== Cysteine--tRNA ligase 2, cytoplasmic (At5g38830), Arabidopsis thaliana ==

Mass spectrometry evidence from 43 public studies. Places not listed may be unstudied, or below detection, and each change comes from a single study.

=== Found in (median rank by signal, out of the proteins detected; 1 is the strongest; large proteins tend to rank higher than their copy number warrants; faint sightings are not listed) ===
  cell suspension culture — #750 of 4800 (1 study)
  cultured cells — #870 of 3500 (3 studies, 700 to 1400)
  seed — #1500 of 7800 (1 study)
  whole plant — #1200 of 4600 (5 studies, 960 to 3600)
  root — #1500 of 5700 (6 studies, 1100 to 1800)
  mature pollen — #1300 of 3700 (1 study)
  dry seed — #1100 of 2800 (1 study)
  seedling — #1600 of 4500 (14 studies, middle half 1400 to 1900)
  leaf epidermis (Arabidopsis thaliana with Fusarium graminearum) — #1500 of 3600 (1 study)
  shoot — #1900 of 4400 (5 studies, 1700 to 2400)
  leaf — #1900 of 3200 (4 studies, 1400 to 3000)
  rosette — #2500 of 3800 (3 studies, 1600 to 3000)

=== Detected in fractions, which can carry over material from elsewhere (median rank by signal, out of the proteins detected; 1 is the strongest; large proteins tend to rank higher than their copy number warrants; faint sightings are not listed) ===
  cell suspension culture, soluble fraction — #540 of 6000 (1 study)
  seed, monosomes — #1100 of 6300 (1 study)
  hypocotyl, cytosol — #820 of 2900 (1 study)
  cultured cells, clathrin-coated vesicles — #950 of 3400 (1 study)
  seed, polysomes — #1500 of 6400 (1 study)